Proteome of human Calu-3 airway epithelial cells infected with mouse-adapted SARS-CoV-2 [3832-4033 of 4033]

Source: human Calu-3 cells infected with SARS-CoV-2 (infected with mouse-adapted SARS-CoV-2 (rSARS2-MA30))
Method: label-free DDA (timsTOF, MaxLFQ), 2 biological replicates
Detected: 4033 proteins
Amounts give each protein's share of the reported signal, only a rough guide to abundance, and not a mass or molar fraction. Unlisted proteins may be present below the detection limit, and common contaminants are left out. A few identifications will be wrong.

gene,abundance (ppm),seen_in
GULP1,18,1/2
EPS15L1,18,1/2
IVNS1ABP,18,1/2
IMPA1,18,1/2
CDA,18,1/2
SMPDL3B,18,1/2
SHKBP1,18,1/2
SYTL4,18,1/2
ACAD10,18,1/2
USP13,18,1/2
ZNF22,18,1/2
PLD3,18,1/2
ZC3H7A,18,1/2
UNG,18,1/2
MECOM,18,1/2
NDUFAF2,18,1/2
SHROOM3,18,1/2
PRC1,18,1/2
PPM1H,18,1/2
ITGB8,18,1/2
WDR13,18,1/2
PCM1,18,1/2
LUC7L,18,1/2
GTPBP10,18,1/2
MROH1,18,1/2
D2HGDH,18,1/2
ARHGEF7,18,1/2
RNF114,17,1/2
NUDT2,17,1/2
S100A8,17,1/2
PARS2,17,1/2
THG1L,17,1/2
TOM1L1,17,1/2
CDC20,17,1/2
WDR46,17,1/2
NBAS,17,1/2
KAT7,17,1/2
NFU1,17,1/2
CDH3,17,1/2
YBX3,17,1/2
WAC,17,1/2
CRIP2,17,1/2
OSBPL11,17,1/2
MRPS21,17,1/2
DYNLT3,17,1/2
EDEM3,17,1/2
RNF113A,17,1/2
MRPL54,17,1/2
LRPAP1,17,1/2
RASGRF2,17,1/2
PBXIP1,17,1/2
THBS1,17,1/2
CORO1A,17,1/2
EMC8,17,1/2
LTN1,17,1/2
MAD2L1,17,1/2
DHRS13,17,1/2
TSC22D2,16,1/2
ARL6IP1,16,1/2
CNNM3,16,1/2
MICALL1,16,1/2
STBD1,16,1/2
LIMD1,16,1/2
NFATC2,16,1/2
POLG,16,1/2
CHAMP1,16,1/2
BABAM1,16,1/2
POP7,16,1/2
IFIT2,16,1/2
ANAPC1,16,1/2
CRADD,16,1/2
WWTR1,16,1/2
SNUPN,16,1/2
EXOSC3,16,1/2
AIDA,16,1/2
C6orf132,16,1/2
NCOR2,16,1/2
GPR39,16,1/2
ALDH4A1,16,1/2
DMXL1,16,1/2
NUDT4,16,1/2
KPNA1,16,1/2
STAP2,16,1/2
TNFRSF21,16,1/2
MMAA,15,1/2
ZFYVE21,15,1/2
INTS9,15,1/2
SMG8,15,1/2
ATAD3B,15,1/2
CCDC51,15,1/2
SELENOH,15,1/2
MRM1,15,1/2
HACL1,15,1/2
ANXA6,15,1/2
PHF6,15,1/2
TRPT1,15,1/2
MRPS18B,15,1/2
OPLAH,15,1/2
IRS1,15,1/2
SCAF8,15,1/2
CUSTOS,15,1/2
ATM,15,1/2
GM2A,15,1/2
RNF149,15,1/2
TMEM186,15,1/2
PLK1,15,1/2
AHCYL2,15,1/2
LARS2,15,1/2
GRN,15,1/2
LYAR,15,1/2
CHTF18,14,1/2
KIAA1671,14,1/2
CAMSAP3,14,1/2
HEXIM1,14,1/2
NR3C1,14,1/2
RAP2C,14,1/2
TXLNG,14,1/2
ZNF622,14,1/2
CLCN5,14,1/2
THNSL1,14,1/2
POM121C,14,1/2
COMMD10,14,1/2
RMDN1,14,1/2
ABAT,14,1/2
TBC1D5,14,1/2
QRSL1,14,1/2
SEPTIN6,14,1/2
BRD4,14,1/2
ZNF316,14,1/2
EPHB4,14,1/2
CHD3,14,1/2
ADGRG6,14,1/2
ADGRL2,14,1/2
MAP4K3,14,1/2
FCSK,14,1/2
FKBP14,13,1/2
ALDH5A1,13,1/2
WDHD1,13,1/2
CPSF4,13,1/2
PARP14,13,1/2
GK,13,1/2
YIPF3,13,1/2
GALNS,13,1/2
PPWD1,13,1/2
FARS2,13,1/2
PRMT3,13,1/2
FXR2,13,1/2
PDE8A,13,1/2
KIF4A,13,1/2
BCAM,13,1/2
DDI2,13,1/2
DCAF13,13,1/2
CAP2,13,1/2
NUMB,13,1/2
UTP6,13,1/2
PPDPF,13,1/2
LARP4,13,1/2
CSRP2,13,1/2
C17orf75,13,1/2
MED12,12,1/2
IFI30,12,1/2
DPP8,12,1/2
CYP24A1,12,1/2
TTF2,12,1/2
ERCC3,12,1/2
NELFA,12,1/2
FOXO3,12,1/2
DIPK2A,12,1/2
SMAP,12,1/2
MINDY3,12,1/2
MFN1,12,1/2
GPATCH1,12,1/2
SNRNP27,12,1/2
CTCF,11,1/2
EHBP1L1,11,1/2
ATP7A,11,1/2
HIF1AN,11,1/2
RIPOR1,11,1/2
HFE,11,1/2
CLK3,11,1/2
ZNF592,11,1/2
MID1,11,1/2
RPTOR,10,1/2
NBN,10,1/2
MRPL35,10,1/2
SBNO1,10,1/2
CREBBP,10,1/2
DERPC,9.8,1/2
C4A,9.7,1/2
HDDC2,9.6,1/2
ZNF24,9.5,1/2
UBAP1,9.5,1/2
CUL5,9.5,1/2
TMF1,9.4,1/2
NHS,9.1,1/2
NOP10,8.9,1/2
GUF1,8.8,1/2
ZDHHC5,8.2,1/2
ENOSF1,8.2,1/2
COA1,7.9,1/2
CEP43,7.7,1/2
ORMDL2,6.2,1/2